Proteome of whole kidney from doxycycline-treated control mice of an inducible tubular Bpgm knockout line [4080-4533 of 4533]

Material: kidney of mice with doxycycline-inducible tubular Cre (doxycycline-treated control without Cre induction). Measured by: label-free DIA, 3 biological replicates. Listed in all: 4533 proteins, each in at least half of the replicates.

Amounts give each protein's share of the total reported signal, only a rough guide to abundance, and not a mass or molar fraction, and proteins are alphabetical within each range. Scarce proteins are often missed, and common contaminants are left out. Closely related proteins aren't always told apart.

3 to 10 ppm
gene	accession	name
Acap2	Q6ZQK5	Arf-GAP with coiled-coil, ANK repeat and PH domain-containing protein 2
Adissp	Q9D1K7	Adipose-secreted signaling protein
Adnp	Q9Z103	Activity-dependent neuroprotector homeobox protein
Akap9	Q70FJ1	A-kinase anchor protein 9
Ap4s1	Q9WVL1	AP-4 complex subunit sigma-1
Arfgap1	Q9EPJ9	ADP-ribosylation factor GTPase-activating protein 1
Arhgap35	Q91YM2	Rho GTPase-activating protein 35
Armh3	Q6PD19	Armadillo-like helical domain-containing protein 3
Atp2c1	Q80XR2	Calcium-transporting ATPase type 2C member 1
Bcap29	Q61334	B-cell receptor-associated protein 29
Braf	P28028	Serine/threonine-protein kinase B-raf
C2	P21180	Complement C2
Castor2	Q8CAB8	Cytosolic arginine sensor for mTORC1 subunit 2
Ccdc25	Q78PG9	Coiled-coil domain-containing protein 25
Cdc40	Q9DC48	Pre-mRNA-processing factor 17
Cdk11b	P24788	Cyclin-dependent kinase 11B
Clip1	Q922J3	CAP-Gly domain-containing linker protein 1
Cnnm3	Q32NY4	Metal transporter CNNM3
Cog2	Q921L5	Conserved oligomeric Golgi complex subunit 2
Cpb2	Q9JHH6	Carboxypeptidase B2
Cybc1	Q3TYS2	Cytochrome b-245 chaperone 1
Ddn	Q80TS7	Dendrin
Dnmt1	P13864	DNA (cytosine-5)-methyltransferase 1
Dock5	B2RY04	Dedicator of cytokinesis protein 5
Emd	O08579	Emerin
Ep300/Crebbp	B2RWS6	Histone acetyltransferase p300
Evi5	P97366	Ecotropic viral integration site 5 protein
Exoc6	Q8R313	Exocyst complex component 6
Exosc10	P56960	Exosome complex component 10
Get4	Q9D1H7	Golgi to ER traffic protein 4 homolog
Golga3	P55937	Golgin subfamily A member 3
Grk2	Q99MK8	Beta-adrenergic receptor kinase 1
Gys2	Q8VCB3	Glycogen [starch] synthase, liver
Hddc3	Q9D114	Guanosine-3',5'-bis(diphosphate) 3'-pyrophosphohydrolase MESH1
Hnf1b	P27889	Hepatocyte nuclear factor 1-beta
Inpp1	P49442	Inositol polyphosphate 1-phosphatase
Ints3	Q7TPD0	Integrator complex subunit 3
Kpna4	O35343	Importin subunit alpha-3
Kptn	Q8VCX6	KICSTOR complex protein kaptin
Lig3	P97386	DNA ligase 3
Lpin1	Q91ZP3	Phosphatidate phosphatase LPIN1
Mark3	Q03141	MAP/microtubule affinity-regulating kinase 3
Msh2	P43247	DNA mismatch repair protein Msh2
Mtmr1	Q9Z2C4	Phosphatidylinositol-3-phosphate phosphatase MTMR1
Mtmr12	Q80TA6	Myotubularin-related protein 12
Mtr	A6H5Y3	Methionine synthase
Nudcd1	Q6PIP5	NudC domain-containing protein 1
P10404	P10404	MLV-related proviral Env polyprotein
Pard3b	Q9CSB4	Partitioning defective 3 homolog B
Pip5k1c	O70161	Phosphatidylinositol 4-phosphate 5-kinase type-1 gamma
Poglut3	G5E897	Protein O-glucosyltransferase 3
Ptma	P26350	Prothymosin alpha
Ptpn3	A2ALK8	Tyrosine-protein phosphatase non-receptor type 3
Q80X32	Q80X32	UPF0461 protein C5orf24 homolog
Qrich1	Q3UA37	Transcriptional regulator QRICH1
Ralgapa1	Q6GYP7	Ral GTPase-activating protein subunit alpha-1
Rbbp5	Q8BX09	Retinoblastoma-binding protein 5
Rit1	P70426	GTP-binding protein Rit1
S100a9	P31725	Protein S100-A9
Scfd2	Q8BTY8	Sec1 family domain-containing protein 2
Scyl3	Q9DBQ7	Protein-associating with the carboxyl-terminal domain of ezrin
Selenop	P70274	Selenoprotein P
Slc9a8	Q8R4D1	Sodium/hydrogen exchanger 8
Slfn5	Q8CBA2	Schlafen family member 5
Smtn	Q921U8	Smoothelin
Smyd3	Q9CWR2	Histone-lysine N-methyltransferase SMYD3
Spg11	Q3UHA3	Spatacsin
Ssr2	Q9CPW5	Translocon-associated protein subunit beta
Stag1	Q9D3E6	Cohesin subunit SA-1
Stard7	Q8R1R3	StAR-related lipid transfer protein 7, mitochondrial
Stat6	P52633	Signal transducer and transcription activator 6
Sult1a1	P52840	Sulfotransferase 1A1
Tgoln1	Q62313	Trans-Golgi network integral membrane protein 1
Thoc1	Q8R3N6	THO complex subunit 1
Tjp3	Q9QXY1	Tight junction protein ZO-3
Tmem59	Q9QY73	Transmembrane protein 59
Tnc	Q80YX1	Tenascin
Ttpa	Q8BWP5	Alpha-tocopherol transfer protein
Ubl4a	P21126	Ubiquitin-like protein 4A
Usp16	Q99LG0	Ubiquitin carboxyl-terminal hydrolase 16
Vasn	Q9CZT5	Vasorin
Ybx2	Q9Z2C8	Y-box-binding protein 2
Zpr1	Q62384	Zinc finger protein ZPR1

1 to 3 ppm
symbol	protein_id	protein
Abcc6	Q9R1S7	ATP-binding cassette sub-family C member 6
Aebp1	Q640N1	Adipocyte enhancer-binding protein 1
Afap1	Q80YS6	Actin filament-associated protein 1
Agap3	Q8VHH5	Arf-GAP with GTPase, ANK repeat and PH domain-containing protein 3
Ahctf1	Q8CJF7	Protein ELYS
Akap1	O08715	A-kinase anchor protein 1, mitochondrial
Akap8	Q9DBR0	A-kinase anchor protein 8
Alas1	Q8VC19	5-aminolevulinate synthase, non-specific, mitochondrial
Alg11	Q3TZM9	GDP-Man:Man(3)GlcNAc(2)-PP-Dol alpha-1,2-mannosyltransferase
Ankrd28	Q505D1	Serine/threonine-protein phosphatase 6 regulatory ankyrin repeat subunit A
Ankrd44	B2RXR6	Serine/threonine-protein phosphatase 6 regulatory ankyrin repeat subunit B
Ap4b1	Q9WV76	AP-4 complex subunit beta-1
Apbb2	Q9DBR4	Amyloid beta precursor protein binding family B member 2
Arhgef10l	A2AWP8	Rho guanine nucleotide exchange factor 10-like protein
Armt1	A6H630	Damage-control phosphatase ARMT1
Ascc1	Q9D8Z1	Activating signal cointegrator 1 complex subunit 1
Ash2l	Q91X20	Set1/Ash2 histone methyltransferase complex subunit ASH2
Bbs2	Q9CWF6	BBSome complex member BBS2
Bbs7	Q8K2G4	BBSome complex member BBS7
Bcas3	Q8CCN5	BCAS3 microtubule associated cell migration factor
Bltp2	Q5SYL3	Bridge-like lipid transfer protein family member 2
Bltp3b	A2RSJ4	Bridge-like lipid transfer protein family member 3B
Bnip2	O54940	BCL2/adenovirus E1B 19 kDa protein-interacting protein 2
Bola3	Q8CEI1	BolA-like protein 3
Brap	Q99MP8	BRCA1-associated protein
Brd2	Q7JJ13	Bromodomain-containing protein 2
Bsdc1	Q80Y55	BSD domain-containing protein 1
C9orf72	Q6DFW0	Guanine nucleotide exchange factor C9orf72 homolog
Casc3	Q8K3W3	Protein CASC3
Cavin3	Q91VJ2	Caveolae-associated protein 3
Ccdc124	Q9D8X2	Coiled-coil domain-containing protein 124
Ccdc127	Q3TC33	Coiled-coil domain-containing protein 127
Ccdc43	Q9CR29	Coiled-coil domain-containing protein 43
Ccz1	Q8C1Y8	Vacuolar fusion protein CCZ1 homolog
Cd5l	Q9QWK4	CD5 antigen-like
Cdc42bpg	Q80UW5	Serine/threonine-protein kinase MRCK gamma
Cdh5	P55284	Cadherin-5
Cdh6	P97326	Cadherin-6
Cdk9	Q99J95	Cyclin-dependent kinase 9
Cdkn2aip	Q8BI72	CDKN2A-interacting protein
Cebpzos	Q8BTE5	Protein CEBPZOS
Chmp7	Q8R1T1	Charged multivesicular body protein 7
Ciapin1	Q8WTY4	Anamorsin
Clptm1l	Q8BXA5	Lipid scramblase CLPTM1L
Cmah	Q61419	Cytidine monophosphate-N-acetylneuraminic acid hydroxylase
Cmip	Q9D486	C-Maf-inducing protein
Cndp1	Q8BUG2	Beta-Ala-His dipeptidase
Coa5	Q99M07	Cytochrome c oxidase assembly factor 5
Commd9	Q8K2Q0	COMM domain-containing protein 9
Coro2a	Q8C0P5	Coronin-2A
Csnk1g3	Q8C4X2	Casein kinase I isoform gamma-3
Ctcf	Q61164	Transcriptional repressor CTCF
Ctnnal1	O88327	Alpha-catulin
Cux1	P53564	Homeobox protein cut-like 1
Cwc15	Q9JHS9	Spliceosome-associated protein CWC15 homolog
Cyp4f14	Q9EP75	Leukotriene-B4 omega-hydroxylase 3
Daglb	Q91WC9	Diacylglycerol lipase-beta
Dapk1	Q80YE7	Death-associated protein kinase 1
Dgkq	Q6P5E8	Diacylglycerol kinase theta
Dhdds	Q99KU1	Dehydrodolichyl diphosphate synthase complex subunit Dhdds
Dido1	Q8C9B9	Death-inducer obliterator 1
Dlg3	P70175	Disks large homolog 3
Dnajb1	Q9QYJ3	DnaJ homolog subfamily B member 1
Dnajb2	Q9QYI5	DnaJ homolog subfamily B member 2
Dnajb4	Q9D832	DnaJ homolog subfamily B member 4
Dnajc10	Q9DC23	DnaJ homolog subfamily C member 10
Dnajc16	Q80TN4	DnaJ homolog subfamily C member 16
Dnajc28	Q8VCE1	DnaJ homolog subfamily C member 28
Dock6	Q8VDR9	Dedicator of cytokinesis protein 6
Dtnbp1	Q91WZ8	Dysbindin
Dvl2	Q60838	Segment polarity protein dishevelled homolog DVL-2
Dxo	O70348	Decapping and exoribonuclease protein
Dync1li2	Q6PDL0	Cytoplasmic dynein 1 light intermediate chain 2
Efnb1	P52795	Ephrin-B1
Egln1	Q91YE3	Egl nine homolog 1
Eif2ak2	Q03963	Interferon-induced, double-stranded RNA-activated protein kinase
Epm2aip1	Q8VEH5	EPM2A-interacting protein 1
Evc	P57680	EvC complex member EVC
Evpl	Q9D952	Envoplakin
Exoc6b	A6H5Z3	Exocyst complex component 6B
F12	Q80YC5	Coagulation factor XII
F8a1	Q00558	40-kDa huntingtin-associated protein
Fam136a	Q9CR98	Protein FAM136A
Fam83h	Q148V8	Protein FAM83H
Fblim1	Q71FD7	Filamin-binding LIM protein 1
Fbxl15	Q91W61	F-box/LRR-repeat protein 15
Fhip1b	Q3U2I3	FHF complex subunit HOOK-interacting protein 1B
Fhip2a	Q8CDM8	FHF complex subunit HOOK interacting protein 2A
Fmnl3	Q6ZPF4	Formin-like protein 3
Fndc3a	Q8BX90	Fibronectin type-III domain-containing protein 3A
Fut9	O88819	4-galactosyl-N-acetylglucosaminide 3-alpha-L-fucosyltransferase 9
Fyco1	Q8VDC1	FYVE and coiled-coil domain-containing protein 1
Fyttd1	Q91Z49	UAP56-interacting factor
Gatad2a	Q8CHY6	Transcriptional repressor p66 alpha
Ggh	Q9Z0L8	Gamma-glutamyl hydrolase
Gjb1	P28230	Gap junction beta-1 protein
Glrx2	Q923X4	Glutaredoxin-2, mitochondrial
Golga1	Q9CW79	Golgin subfamily A member 1
Golga5	Q9QYE6	Golgin subfamily A member 5
Gorasp1	Q91X51	Golgi reassembly-stacking protein 1
Gpatch11	Q3UFS4	G patch domain-containing protein 11
Grb7	Q03160	Growth factor receptor-bound protein 7
Gsdme	Q9Z2D3	Gasdermin-E
Gtf2f2	Q8R0A0	General transcription factor IIF subunit 2
Gtf2h2	Q9JIB4	General transcription factor IIH subunit 2
Gtf3c1	Q8K284	General transcription factor 3C polypeptide 1
Gtpbp10	Q8K013	GTP-binding protein 10
Heatr5a	Q5PRF0	HEAT repeat-containing protein 5A
Hpf1	Q8CFE2	Histone PARylation factor 1
Htatsf1	Q8BGC0	17S U2 SnRNP complex component HTATSF1
Igfbp4	P47879	Insulin-like growth factor-binding protein 4
Impact	O55091	Protein IMPACT
Ipo11	Q8K2V6	Importin-11
Itsn1	Q9Z0R4	Intersectin-1
Jak1	P52332	Tyrosine-protein kinase JAK1
Kazn	Q69ZS8	Kazrin
Kcmf1	Q80UY2	E3 ubiquitin-protein ligase KCMF1
Kctd10	Q922M3	BTB/POZ domain-containing adapter for CUL3-mediated RhoA degradation protein 3
Kif16b	B1AVY7	Kinesin-like protein KIF16B
Kif3a	P28741	Kinesin-like protein KIF3A
Kif3b	Q61771	Kinesin-like protein KIF3B
Kifc3	O35231	Kinesin-like protein KIFC3
Klhl9	Q6ZPT1	Kelch-like protein 9
Lama3	Q61789	Laminin subunit alpha-3
Lamtor5	Q9D1L9	Ragulator complex protein LAMTOR5
Larp4b	Q6A0A2	La-related protein 4B
Ldb3	Q9JKS4	LIM domain-binding protein 3
Ldlrap1	Q8C142	Low density lipoprotein receptor adapter protein 1
Lemd3	Q9WU40	Inner nuclear membrane protein Man1
Limch1	Q3UH68	LIM and calponin homology domains-containing protein 1
Lpgat1	Q91YX5	Acyl-CoA:lysophosphatidylglycerol acyltransferase 1
Lrrfip1	Q3UZ39	Leucine-rich repeat flightless-interacting protein 1
Lrrfip2	Q91WK0	Leucine-rich repeat flightless-interacting protein 2
Lsm14b	Q8CGC4	Protein LSM14 homolog B
Ltf	P08071	Lactotransferrin
Luzp1	Q8R4U7	Leucine zipper protein 1
Lzts3	A2AHG0	Leucine zipper putative tumor suppressor 3
Mad1l1	Q9WTX8	Mitotic spindle assembly checkpoint protein MAD1
Map4k4/Mink1	P97820	Mitogen-activated protein kinase kinase kinase kinase 4
Mapk8ip3	Q9ESN9	C-Jun-amino-terminal kinase-interacting protein 3
Mapre3	Q6PER3	Microtubule-associated protein RP/EB family member 3
Maz	P56671	Myc-associated zinc finger protein
Mcm2	P97310	DNA replication licensing factor MCM2
Mettl15	Q9DCL4	12S rRNA N(4)-cytidine methyltransferase METTL15
Mfap1a/Mfap1b	C0HKD8	Microfibrillar-associated protein 1A
Mfap2	P55002	Microfibrillar-associated protein 2
Mindy2	Q6PDI6	Ubiquitin carboxyl-terminal hydrolase MINDY-2
Mlx	O08609	Max-like protein X
Mocos	Q14CH1	Molybdenum cofactor sulfurase
Mrpl35	Q9CQL6	Large ribosomal subunit protein bL35m
Mrs2	Q5NCE8	Magnesium transporter MRS2 homolog, mitochondrial
Mta1	Q8K4B0	Metastasis-associated protein MTA1
Mtfmt	Q9D799	Methionyl-tRNA formyltransferase, mitochondrial
Mtmr3	Q8K296	Phosphatidylinositol-3,5-bisphosphate 3-phosphatase MTMR3
Mtmr6	Q8VE11	Phosphatidylinositol-3,5-bisphosphate 3-phosphatase MTMR6
Myo5a	Q99104	Unconventional myosin-Va
Naa40	Q8VE10	N-alpha-acetyltransferase 40
Nat10	Q8K224	RNA cytidine acetyltransferase
Ncdn	Q9Z0E0	Neurochondrin
Nckipsd	Q9ESJ4	NCK-interacting protein with SH3 domain
Ndufaf6	A2AIL4	NADH dehydrogenase (ubiquinone) complex I, assembly factor 6
Nelfe	P19426	Negative elongation factor E
Nf1	Q04690	Neurofibromin
Nfkb2	Q9WTK5	Nuclear factor NF-kappa-B p100 subunit
Nhsl2	B1AXH1	NHS-like protein 2
Nme4	Q9WV84	Nucleoside diphosphate kinase, mitochondrial
Nol9	Q3TZX8	Polynucleotide 5'-hydroxyl-kinase NOL9
Nphs1	Q9QZS7	Nephrin
Npr3	P70180	Atrial natriuretic peptide receptor 3
Nr2f2	P43135	COUP transcription factor 2
Nrp1	P97333	Neuropilin-1
Nucb2	P81117	Nucleobindin-2
Nup50	Q9JIH2	Nuclear pore complex protein Nup50
Nus1	Q99LJ8	Dehydrodolichyl diphosphate synthase complex subunit Nus1
Nxn	P97346	Nucleoredoxin
Ogfod3	Q9D136	2-oxoglutarate and iron-dependent oxygenase domain-containing protein 3
Os9	Q8K2C7	Protein OS-9
Osbpl10	S4R1M9	Oxysterol-binding protein-related protein 10
Osbpl5	Q9ER64	Oxysterol-binding protein-related protein 5
P3h1	Q3V1T4	Prolyl 3-hydroxylase 1
Parp3	Q3ULW8	Protein mono-ADP-ribosyltransferase PARP3
Parp4	E9PYK3	Protein mono-ADP-ribosyltransferase PARP4
Pcolce	Q61398	Procollagen C-endopeptidase enhancer 1
Pdcl3	Q8BVF2	Phosducin-like protein 3
Peds1	Q99LQ7	Plasmanylethanolamine desaturase 1
Pigr	O70570	Polymeric immunoglobulin receptor
Pip4p1	Q3TWL2	Type 1 phosphatidylinositol 4,5-bisphosphate 4-phosphatase
Plau	P06869	Urokinase-type plasminogen activator
Plek	Q9JHK5	Pleckstrin
Plgrkt	Q9D3P8	Plasminogen receptor (KT)
Plpp2	Q9DAX2	Phospholipid phosphatase 2
Pnkd	Q69ZP3	Probable thioesterase PNKD
Poglut1	Q8BYB9	Protein O-glucosyltransferase 1
Poldip3	Q8BG81	Polymerase delta-interacting protein 3
Ppp1r1a	Q9ERT9	Protein phosphatase 1 regulatory subunit 1A
Prkci	Q62074	Protein kinase C iota type
Prp4k	Q61136	Serine/threonine-protein kinase PRP4 homolog
Psmb9	P28076	Proteasome subunit beta type-9
Ptprj	Q64455	Receptor-type tyrosine-protein phosphatase eta
Pum3	Q8BKS9	Pumilio homolog 3
Q9CYI0	Q9CYI0	Protein Njmu-R1
Qtrt2	B8ZXI1	Queuine tRNA-ribosyltransferase accessory subunit 2
Rab23	P35288	Ras-related protein Rab-23
Rad23a	P54726	UV excision repair protein RAD23 homolog A
Ralgapa2	A3KGS3	Ral GTPase-activating protein subunit alpha-2
Ranbp10	Q6VN19	Ran-binding protein 10
Rapgef3	Q8VCC8	Rap guanine nucleotide exchange factor 3
Rbm26	Q6NZN0	RNA-binding protein 26
Reps1	O54916	RalBP1-associated Eps domain-containing protein 1
Rictor	Q6QI06	Rapamycin-insensitive companion of mTOR
Rnf20	Q5DTM8	E3 ubiquitin-protein ligase BRE1A
Rpf2	Q9JJ80	Ribosome production factor 2 homolog
Rrm1	P07742	Ribonucleoside-diphosphate reductase large subunit
Rrm2	P11157	Ribonucleoside-diphosphate reductase subunit M2
Rrp12	Q6P5B0	RRP12-like protein
Rsbn1	Q80T69	Lysine-specific demethylase 9
Rtkn	Q8C6B2	Rhotekin
S100a16	Q9D708	Protein S100-A16
Sar1a	P36536	Small COPII coat GTPase SAR1A
Sdsl	Q8R238	Serine dehydratase-like
Sec14l1	A8Y5H7	SEC14-like protein 1
Septin10	Q8C650	Septin-10
Sh3gl1	Q62419	Endophilin-A2
Shc1	P98083	SHC-transforming protein 1
Shroom3	Q9QXN0	Protein Shroom3
Sin3a	Q60520	Paired amphipathic helix protein Sin3a
Sipa1l1	Q8C0T5	Signal-induced proliferation-associated 1-like protein 1
Slco2b1	Q8BXB6	Solute carrier organic anion transporter family member 2B1
Slco3a1	Q8R3L5	Solute carrier organic anion transporter family member 3A1
Slco4c1	Q8BGD4	Solute carrier organic anion transporter family member 4C1
Sostdc1	Q9CQN4	Sclerostin domain-containing protein 1
Sowahc	Q8C0J6	Ankyrin repeat domain-containing protein SOWAHC
Sp100	O35892	Nuclear autoantigen Sp-100
Spag7	Q7TNE3	Sperm-associated antigen 7
Spint1	Q9R097	Kunitz-type protease inhibitor 1
Stag2	O35638	Cohesin subunit SA-2
Stk16	O88697	Serine/threonine-protein kinase 16
Stk38l	Q7TSE6	Serine/threonine-protein kinase 38-like
Ston1	Q8CDJ8	Stonin-1
Strn4	P58404	Striatin-4
Stx18	Q8VDS8	Syntaxin-18
Sumf1	Q8R0F3	Formylglycine-generating enzyme
Sumo3	Q9Z172	Small ubiquitin-related modifier 3
Suz12	Q80U70	Polycomb protein Suz12
Svip	Q3UZP4	Small VCP/p97-interacting protein
Syvn1	Q9DBY1	E3 ubiquitin-protein ligase synoviolin
Taok1	Q5F2E8	Serine/threonine-protein kinase TAO1
Tap1	P21958	Antigen peptide transporter 1
Tatdn1	Q6P8M1	Deoxyribonuclease TATDN1
Tbc1d22a	Q8R5A6	TBC1 domain family member 22A
Tbc1d4	Q8BYJ6	TBC1 domain family member 4
Tcof1	O08784	Treacle protein
Tecpr1	Q80VP0	Tectonin beta-propeller repeat-containing protein 1
Terf2	O35144	Telomeric repeat-binding factor 2
Tfb2m	Q3TL26	Dimethyladenosine transferase 2, mitochondrial
Thoc3	Q8VE80	THO complex subunit 3
Tmem102	Q3UPR7	Transmembrane protein 102
Tomm40l	Q9CZR3	Mitochondrial import receptor subunit TOM40B
Trappc10	Q3TLI0	Trafficking protein particle complex subunit 10
Trim32	Q8CH72	E3 ubiquitin-protein ligase TRIM32
Trio	Q0KL02	Triple functional domain protein
Trmt11	Q9CWH5	tRNA (guanine(10)-N(2))-methyltransferase TRMT11
Trmt5	Q9D0C4	tRNA (guanine(37)-N(1))-methyltransferase
Tsc1	Q9EP53	Hamartin
Tspan31	Q9CQ88	Tetraspanin-31
Ttc9c	Q810A3	Tetratricopeptide repeat protein 9C
Tubgcp2	Q921G8	Gamma-tubulin complex component 2
Ubac1	Q8VDI7	Ubiquitin-associated domain-containing protein 1
Ubap2l	Q80X50	Ubiquitin-associated protein 2-like
Ube2o	Q6ZPJ3	(E3-independent) E2 ubiquitin-conjugating enzyme UBE2O
Ubr2	Q6WKZ8	E3 ubiquitin-protein ligase UBR2
Uprt	B1AVZ0	Uracil phosphoribosyltransferase homolog
Usp30	Q3UN04	Ubiquitin carboxyl-terminal hydrolase 30
Uvrag	Q8K245	UV radiation resistance-associated protein
Vdr	P48281	Vitamin D3 receptor
Vps41	Q5KU39	Vacuolar protein sorting-associated protein 41 homolog
Vwf	Q8CIZ8	von Willebrand factor
Washc1	Q8VDD8	WASH complex subunit 1
Wdr26	Q8C6G8	WD repeat-containing protein 26
Wdr33	Q8K4P0	pre-mRNA 3' end processing protein WDR33
Wdr44	Q6NVE8	WD repeat-containing protein 44
Wdr59	Q8C0M0	GATOR2 complex protein WDR59
Wdr6	Q99ME2	tRNA (34-2'-O)-methyltransferase regulator WDR6
Wwc2	Q6NXJ0	Protein WWC2
Xab2	Q9DCD2	Pre-mRNA-splicing factor SYF1
Xpc	P51612	DNA repair protein complementing XP-C cells homolog
Xpo4	Q9ESJ0	Exportin-4
Xrn1	P97789	5'-3' exoribonuclease 1
Xxylt1	Q3U4G3	Xyloside xylosyltransferase 1
Yy1	Q00899	Transcriptional repressor protein YY1
Zc3h11a	Q6NZF1	Zinc finger CCCH domain-containing protein 11A
Zc3hc1	Q80YV2	Zinc finger C3HC-type protein 1
Zfand2b	Q91X58	AN1-type zinc finger protein 2B
Zfand6	Q9DCH6	AN1-type zinc finger protein 6
Zmiz1	Q6P1E1	Zinc finger MIZ domain-containing protein 1
Znf182	Q6P560	Zinc finger protein 182
Znf330	Q922H9	Zinc finger protein 330

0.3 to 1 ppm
symbol	accession	name
Alg9	Q8VDI9	Alpha-1,2-mannosyltransferase ALG9
Arhgap26	Q6ZQ82	Rho GTPase-activating protein 26
Arhgap6	O54834	Rho GTPase-activating protein 6
Asb13	Q8VBX0	Ankyrin repeat and SOCS box protein 13
Ascc3	E9PZJ8	Activating signal cointegrator 1 complex subunit 3
Atrx	Q61687	Transcriptional regulator ATRX
Bcar1	Q61140	Breast cancer anti-estrogen resistance protein 1
Bop1	P97452	Ribosome biogenesis protein BOP1
C1qtnf3	Q9ES30	Complement C1q tumor necrosis factor-related protein 3
Ccdc91	Q9D8L5	Coiled-coil domain-containing protein 91
Cdc42bpa	Q3UU96	Serine/threonine-protein kinase MRCK alpha
Clip2	Q9Z0H8	CAP-Gly domain-containing linker protein 2
Cnot10	Q8BH15	CCR4-NOT transcription complex subunit 10
Cobl	Q5NBX1	Protein cordon-bleu
Cog7	Q3UM29	Conserved oligomeric Golgi complex subunit 7
Crtap	Q9CYD3	Cartilage-associated protein
Eml3	Q8VC03	Echinoderm microtubule-associated protein-like 3
Epg5	Q80TA9	Ectopic P granules protein 5 homolog
Evc2	Q8K1G2	Limbin
Fam107b	Q3TGF2	Protein FAM107B
Fam185a	Q7TPD2	Protein FAM185A
Fmn1	Q05860	Formin-1
Gm11992	Q5SS90	Uncharacterized protein C7orf57 homolog
Hip1	Q8VD75	Huntingtin-interacting protein 1
Homer3	Q99JP6	Homer protein homolog 3
Hook2	Q7TMK6	Protein Hook homolog 2
Itgb8	Q0VBD0	Integrin beta-8
Klhdc10	Q6PAR0	Kelch domain-containing protein 10
Leo1	Q5XJE5	RNA polymerase-associated protein LEO1
Lyar	Q08288	Cell growth-regulating nucleolar protein
Mcmbp	Q8R3C0	Mini-chromosome maintenance complex-binding protein
Mib1	Q80SY4	E3 ubiquitin-protein ligase MIB1
Mthfd1l	Q3V3R1	Monofunctional C1-tetrahydrofolate synthase, mitochondrial
Nfia	Q02780	Nuclear factor 1 A-type
Ntan1	Q64311	Protein N-terminal asparagine amidohydrolase
Pdcl	Q9DBX2	Phosducin-like protein
Phactr1	Q2M3X8	Phosphatase and actin regulator 1
Phf6	Q9D4J7	PHD finger protein 6
Phldb1	Q6PDH0	Pleckstrin homology-like domain family B member 1
Piezo1	E2JF22	Piezo-type mechanosensitive ion channel component 1
Pik3r1	P26450	Phosphatidylinositol 3-kinase regulatory subunit alpha
Pla2g6	P97819	85/88 kDa calcium-independent phospholipase A2
Ppm1k	Q8BXN7	Protein phosphatase Mn(2+)-dependent 1K
Rabep2	Q91WG2	Rab GTPase-binding effector protein 2
Rbck1	Q9WUB0	RanBP-type and C3HC4-type zinc finger-containing protein 1
Rbm28	Q8CGC6	RNA-binding protein 28
Rbsn	Q80Y56	Rabenosyn-5
Ripor1	Q68FE6	Rho family-interacting cell polarization regulator 1
Rnf123	Q5XPI3	E3 ubiquitin-protein ligase RNF123
Rnf40	Q3U319	E3 ubiquitin-protein ligase BRE1B
Rrp9	Q91WM3	U3 small nucleolar RNA-interacting protein 2
Sbf2	E9PXF8	Myotubularin-related protein 13
Shfl	Q8CAK3	Shiftless antiviral inhibitor of ribosomal frameshifting protein homolog
Slc20a2	Q80UP8	Sodium-dependent phosphate transporter 2
Srcin1	Q9QWI6	SRC kinase signaling inhibitor 1
Ssu72	Q9CY97	RNA polymerase II subunit A C-terminal domain phosphatase SSU72
Ston2	Q8BZ60	Stonin-2
Tek	Q02858	Angiopoietin-1 receptor
Txlng	Q8BHN1	Gamma-taxilin
Ubr5	Q80TP3	E3 ubiquitin-protein ligase UBR5
Wdtc1	Q80ZK9	WD and tetratricopeptide repeats protein 1
Ythdc1	E9Q5K9	YTH domain-containing protein 1
Zfp91	Q62511	E3 ubiquitin-protein ligase ZFP91
Zkscan1	Q8BGS3	Zinc finger protein with KRAB and SCAN domains 1
Znf24	Q91VN1	Zinc finger protein 24
Znf583	Q3V080	Zinc finger protein 583
Znf787	Q8BIF9	Zinc finger protein 787

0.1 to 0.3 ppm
gene	accession	protein
Gulp1	Q8K2A1	PTB domain-containing engulfment adapter protein 1
Habp2	Q8K0D2	Factor VII-activating protease
Marveld2	Q3UZP0	MARVEL domain-containing protein 2
Pbrm1	Q8BSQ9	Protein polybromo-1
Ppp1r10	Q80W00	Serine/threonine-protein phosphatase 1 regulatory subunit 10
Tdrd3	Q91W18	Tudor domain-containing protein 3
Zswim8	Q3UHH1	Zinc finger SWIM domain-containing protein 8